== Mus musculus Grb2 (Growth factor receptor-bound protein 2) (entries 1 to 224 of 449) ==

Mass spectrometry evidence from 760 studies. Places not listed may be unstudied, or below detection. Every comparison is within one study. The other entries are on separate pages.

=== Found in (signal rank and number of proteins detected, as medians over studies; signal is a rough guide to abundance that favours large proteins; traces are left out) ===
bone marrow inflammatory monocytes | rank 320 of 6700 (1 study)
Hoxb8-derived neutrophils | rank 260 of 3900 (1 study)
olfactory bulb | rank 260 of 3600 (3 studies, 170 to 400)
marginal zone B cells | rank 360 of 4900 (1 study)
splenic marginal zone B cells | rank 370 of 4900 (1 study)
Hoxb8 progenitor cells | rank 360 of 4800 (1 study)
lung neutrophils | rank 330 of 4000 (2 studies, 220 to 440)
Hoxb8-derived macrophages | rank 400 of 5100 (2 studies, 360 to 450)
splenic red pulp macrophages | rank 450 of 6400 (1 study)
peritoneal mast cells | rank 400 of 4700 (1 study)
activated splenocytes | rank 440 of 5000 (1 study)
cultured microglia | rank 520 of 7000 (1 study)
spleen B cells | rank 480 of 5900 (2 studies, 440 to 520)
blood progenitor cells | rank 570 of 8300 (1 study)
leukemia stem cells | rank 490 of 6100 (2 studies, 350 to 630)
activated B cells | rank 560 of 7800 (2 studies, 500 to 610)
preMegE bone marrow progenitors | rank 430 of 4200 (1 study)
bone marrow neutrophils | rank 420 of 3700 (4 studies, 230 to 450)
B cells | rank 540 of 6000 (3 studies, 370 to 1200)
macrophages | rank 520 of 5500 (2 studies, 380 to 660)
peritoneal exudate cells | rank 490 of 4700 (1 study)
mast cells | rank 580 of 6600 (1 study)
thymus | rank 630 of 7800 (3 studies, 410 to 710)
spleen T cells | rank 410 of 3300 (1 study)
spinal cord macrophages | rank 660 of 8400 (1 study)
blood basophils | rank 440 of 3700 (1 study)
spleen | rank 570 of 6100 (13 studies, middle half 410 to 800)
peritoneal macrophages | rank 610 of 6800 (1 study)
microglia | rank 570 of 6000 (9 studies, middle half 520 to 960)
preCFU-E bone marrow progenitors | rank 500 of 4400 (1 study)
alveolar macrophages | rank 470 of 4000 (1 study)
CD4+ T cells | rank 600 of 6100 (9 studies, middle half 540 to 820)
CGR8 cells | rank 600 of 6000 (1 study)
forearm bone | rank 670 of 6400 (1 study)
AML cells | rank 630 of 5600 (1 study)
hematopoietic progenitor cells | rank 690 of 6600 (1 study)
frontal cortex | rank 570 of 4200 (3 studies, 290 to 1000)
N9 microglia | rank 690 of 6300 (1 study)
CD8+ T cells | rank 720 of 6500 (15 studies, middle half 680 to 870)
immortalized bone marrow-derived macrophages | rank 590 of 4400 (5 studies, 500 to 760)
preosteoclasts | rank 670 of 5600 (1 study)
T cells | rank 660 of 5100 (4 studies, 480 to 1500)
Th17 cells | rank 630 of 4600 (2 studies, 600 to 660)
bone marrow monocytes | rank 600 of 4100 (1 study)
pelvis | rank 770 of 6100 (1 study)
prefrontal cortex | rank 740 of 5600 (4 studies, 480 to 1000)
MH22a cells | rank 790 of 6300 (1 study)
pancreatic cancer cells | rank 850 of 7100 (1 study)
cortical cultures | rank 650 of 4200 (1 study)
cortical cultures (Mus musculus with Human alphaherpesvirus 1) | rank 650 of 4100 (1 study)
dentate gyrus | rank 630 of 3800 (2 studies, 370 to 880)
femur | rank 630 of 3700 (2 studies, 480 to 770)
bone marrow-derived macrophages | rank 630 of 3600 (13 studies, middle half 580 to 680)
MutuDC cells | rank 860 of 6400 (1 study)
reticulocytes | rank 470 of 1900 (1 study)
lens fiber cells | rank 520 of 2300 (1 study)
gonadal white adipocytes | rank 950 of 7600 (1 study)
spermatocytes | rank 920 of 7000 (1 study)
RAW264.7 cells | rank 770 of 4900 (5 studies, 180 to 1000)
natural killer cells | rank 760 of 4600 (1 study)
striatum | rank 770 of 4700 (11 studies, middle half 580 to 860)
neocortex | rank 800 of 5100 (1 study)
midbrain | rank 800 of 5100 (1 study)
calvaria | rank 760 of 4600 (1 study)
cerebellum | rank 780 of 4500 (10 studies, middle half 540 to 1100)
bone marrow pro/pre-B cells | rank 740 of 4200 (1 study)
Th2 cells | rank 980 of 7200 (2 studies, 400 to 1600)
splenic CD4+ T cells | rank 480 of 1700 (1 study)
cytotoxic T cells | rank 940 of 6600 (5 studies, 730 to 1100)
cortico-hippocampal neurons | rank 720 of 3800 (1 study)
Ba/F3 cells | rank 830 of 4900 (3 studies, 640 to 900)
hippocampus | rank 760 of 4100 (46 studies, middle half 620 to 930)
cortical astrocytes | rank 960 of 6500 (1 study)
glomeruli | rank 1200 of 9700 (1 study)
hippocampal neurons | rank 1000 of 7300 (2 studies, 1000 to 1100)
J774A.1 cells | rank 940 of 5900 (1 study)
IMG microglial cells | rank 1100 of 7700 (2 studies, 820 to 1300)
induced regulatory T cells | rank 750 of 3800 (1 study)
naive CD8+ T cells | rank 840 of 4700 (2 studies, 800 to 880)
ventral tegmental area | rank 700 of 3200 (1 study)
immortalized macrophages | rank 860 of 4900 (1 study)
small cell lung cancer cells | rank 930 of 5700 (1 study)
liver sinusoidal endothelial cells | rank 1000 of 6500 (1 study)
dorsal root ganglion | rank 1100 of 7900 (3 studies, 1100 to 1200)
morula | rank 710 of 3300 (3 studies, 680 to 770)
neural progenitor cells | rank 860 of 4600 (2 studies, 760 to 960)
peripheral nerve | rank 680 of 2900 (1 study)
γδT17 cells | rank 980 of 6100 (1 study)
large intestine | rank 1100 of 7300 (1 study)
bone marrow-derived macrophages (Mus musculus with Mycobacterium avium) | rank 590 of 2100 (1 study)
kidney glomerulus | rank 1200 of 8800 (1 study)
naive CD4+ T cells | rank 750 of 3500 (4 studies, 520 to 880)
thalamus | rank 930 of 5200 (2 studies, 740 to 1100)
cerebral cortex | rank 900 of 4800 (14 studies, middle half 720 to 1200)
RAW264.7 cells (Mus musculus with Streptococcus suis) | rank 690 of 2800 (1 study)
somites | rank 1100 of 7500 (1 study)
muscle | rank 780 of 3500 (2 studies, 770 to 790)
BMA3.1A7 cells | rank 980 of 5500 (1 study)
pancreatic epithelial cells | rank 970 of 5400 (1 study)
bone marrow | rank 680 of 2600 (5 studies, 280 to 750)
sciatic nerve | rank 980 of 5500 (6 studies, 630 to 2300)
brain | rank 910 of 4400 (43 studies, middle half 810 to 1100)
rectus femoris muscle | rank 710 of 2700 (1 study)
embryonic cerebral cortex | rank 1100 of 6200 (2 studies, 950 to 1200)
activated T cells | rank 650 of 2300 (1 study)
cortex | rank 900 of 4200 (3 studies, 790 to 2600)
pre-B cells | rank 770 of 3000 (2 studies, 400 to 1100)
anterior presomitic mesoderm | rank 1200 of 7500 (1 study)
blood myeloid cells | rank 1100 of 6000 (1 study)
gastruloids | rank 1000 of 5000 (1 study)
astrocytes | rank 1200 of 6800 (2 studies, 990 to 1400)
forebrain excitatory neurons | rank 1000 of 4700 (1 study)
posterior presomitic mesoderm | rank 1300 of 7400 (1 study)
Renca cells | rank 450 of 920 (1 study)
bone marrow-derived dendritic cells | rank 800 of 2900 (2 studies, 740 to 860)
hippocampal CA pyramidal cell layer | rank 920 of 3800 (1 study)
intestinal crypts | rank 960 of 4100 (1 study)
glomerular endothelial cells | rank 960 of 4000 (1 study)
synovial fluid | rank 670 of 2000 (1 study)
neuroblastoma tumor | rank 1400 of 8200 (2 studies, 1100 to 1700)
kidney abscess (Mus musculus with Staphylococcus aureus) | rank 700 of 2100 (1 study)
gastrocnemius muscle | rank 850 of 3100 (6 studies, 710 to 980)
NSC-34 cells | rank 1200 of 6300 (1 study)
gonadal adipose tissue | rank 1200 of 6400 (1 study)
lens | rank 860 of 3100 (2 studies, 780 to 930)
epididymal white adipose tissue | rank 1100 of 5500 (4 studies, 760 to 1600)
hematopoietic stem cells | rank 610 of 1500 (3 studies, 540 to 2200)
lung | rank 1100 of 5000 (21 studies, middle half 940 to 1500)
cardiac outflow tract | rank 1200 of 6200 (1 study)
primary neurons | rank 1500 of 9200 (1 study)
dentate gyrus granule cell layer | rank 960 of 3700 (1 study)
forebrain | rank 1100 of 4700 (2 studies, 870 to 1300)
activated CD4+ T cells | rank 1100 of 4600 (2 studies, 1000 to 1200)
heart left ventricle | rank 940 of 3500 (6 studies, 850 to 2300)
Hoxb8-FL cells | rank 820 of 2600 (1 study)
hypothalamus | rank 1000 of 3900 (9 studies, middle half 920 to 1500)
brainstem | rank 1200 of 5000 (2 studies, 920 to 1400)
spinal cord stem cell cultures | rank 1100 of 4900 (1 study)
renal proximal tubule cells | rank 740 of 2000 (1 study)
lung tumor | rank 1200 of 5000 (2 studies, 1100 to 1300)
bEnd.3 cells | rank 1200 of 5300 (2 studies, 1000 to 1400)
tail tendon | rank 800 of 2300 (1 study)
skeletal muscle | rank 980 of 3500 (14 studies, middle half 820 to 1100)
lymph node T cells | rank 1400 of 7000 (1 study)
bone marrow-derived dendritic cells (Mus musculus with Murine coronavirus) | rank 850 of 2600 (1 study)
T-cell blasts | rank 1100 of 4100 (1 study)
osteoclasts | rank 990 of 3400 (1 study)
lung fibroblasts | rank 1400 of 7100 (1 study)
blastocyst | rank 1100 of 4300 (4 studies, 730 to 2100)
corpus callosum | rank 1200 of 5100 (2 studies, 1200 to 1300)
extensor digitorum longus muscle | rank 1000 of 3400 (2 studies, 720 to 1300)
orthotopic ovarian tumor | rank 520 of 930 (1 study)
cortical neurons | rank 1200 of 5200 (8 studies, middle half 920 to 1300)
retinal progenitor cells | rank 1200 of 4700 (1 study)
monocytic MDSCs | rank 740 of 1900 (1 study)
saliva | rank 900 of 2700 (1 study)
Pfa1 cells | rank 1100 of 4100 (1 study)
pluripotent stem cells | rank 1500 of 7000 (1 study)
intestine | rank 1400 of 6000 (4 studies, 920 to 2200)
Neuro-2a cells | rank 1500 of 6900 (3 studies, 1400 to 1700)
caudate putamen | rank 670 of 1500 (1 study)
NIH-3T3 cells | rank 1200 of 4600 (8 studies, middle half 990 to 1400)
BV-2 cells | rank 1400 of 6000 (5 studies, 690 to 1900)
intestinal epithelial cells | rank 1500 of 7300 (1 study)
inhibitory forebrain neurons | rank 1100 of 3800 (1 study)
small intestine | rank 1400 of 6000 (2 studies, 1200 to 1600)
muscle-tendon junction | rank 1100 of 3400 (1 study)
granulosa cells | rank 1000 of 3200 (1 study)
embryonic stem cells | rank 1300 of 4900 (26 studies, middle half 1100 to 1400)
head | rank 1400 of 5800 (1 study)
diaphragm | rank 1400 of 6100 (1 study)
right ventricle | rank 1300 of 4800 (4 studies, 1200 to 2000)
spinal cord | rank 1100 of 3400 (4 studies, 920 to 1300)
embryo head | rank 1600 of 7400 (1 study)
soleus muscle | rank 1200 of 4200 (7 studies, 850 to 1400)
podocytes | rank 1400 of 5500 (2 studies, 1200 to 1600)
kidney tubules | rank 1500 of 6100 (2 studies)
thoracic aorta | rank 1700 of 7900 (1 study)
LSK hematopoietic stem and progenitor cells | rank 750 of 1500 (1 study)
C2C12 cells | rank 1500 of 6100 (2 studies, 1200 to 1900)
MPC3 cells | rank 980 of 2500 (1 study)
subcutaneous white adipose tissue | rank 1500 of 6100 (3 studies, 1100 to 1700)
medial prefrontal cortex | rank 960 of 2400 (1 study)
dorsal root ganglion macrophages | rank 850 of 1900 (1 study)
LM3 cells | rank 1500 of 5800 (1 study)
heart | rank 1200 of 3800 (32 studies, middle half 980 to 1500)
cortical neurons (Mus musculus with West Nile virus) | rank 1400 of 4800 (1 study)
tendon | rank 1200 of 3600 (1 study)
iKras PDAC cells | rank 1400 of 5100 (1 study)
skin fibroblasts | rank 1500 of 5400 (1 study)
nucleus accumbens | rank 830 of 1700 (4 studies, 640 to 1400)
pulmonary artery smooth muscle cells | rank 950 of 2200 (1 study)
suprachiasmatic nucleus | rank 780 of 1500 (1 study)
aorta | rank 1200 of 3600 (5 studies, 1000 to 1600)
glomerulus | rank 1300 of 4200 (5 studies, 820 to 1400)
motor cortex | rank 920 of 2100 (1 study)
Purkinje cells | rank 1000 of 2600 (1 study)
urine | rank 740 of 1300 (2 studies, 410 to 1100)
left ventricle | rank 1400 of 4800 (5 studies, 1200 to 2000)
ventral mesencephalon | rank 790 of 1500 (1 study)
jejunum | rank 1500 of 5400 (3 studies, 1200 to 2000)
KPK cells | rank 1300 of 3700 (1 study)
mammary tumor cells | rank 1100 of 2800 (2 studies, 800 to 1400)
KP-1 cells | rank 1300 of 3600 (1 study)
medial forebrain bundle | rank 820 of 1500 (1 study)
cortical GFP-negative cells | rank 1300 of 3900 (2 studies, 1300 to 1400)
visceral adipose tissue | rank 1700 of 6300 (2 studies, 1500 to 1900)
lineage-negative bone marrow cells | rank 1400 of 4000 (1 study)
pancreatic islets | rank 1700 of 5900 (5 studies, 1600 to 1900)
flexor digitorum brevis muscle | rank 880 of 1700 (1 study)
hippocampal slice culture | rank 920 of 1800 (1 study)
stomach | rank 1900 of 7700 (3 studies, 1400 to 2000)
C2C12 myoblasts | rank 910 of 1700 (1 study)
B16 cells | rank 1700 of 5600 (1 study)
pericytes | rank 1600 of 5000 (1 study)
cecum | rank 1400 of 4200 (1 study)
subcutaneous adipose tissue | rank 1800 of 6200 (2 studies, 1300 to 2300)
forepaw | rank 1300 of 3500 (1 study)
embryonic fibroblasts | rank 1600 of 5000 (25 studies, middle half 1200 to 1900)
MEF cells | rank 1600 of 5100 (1 study)
C2C12 myotubes | rank 1400 of 3700 (4 studies, 420 to 1800)
ileum | rank 1800 of 6100 (1 study)
mesangial cells | rank 1400 of 3500 (1 study)
fibroblasts | rank 1800 of 6400 (2 studies, 1600 to 2100)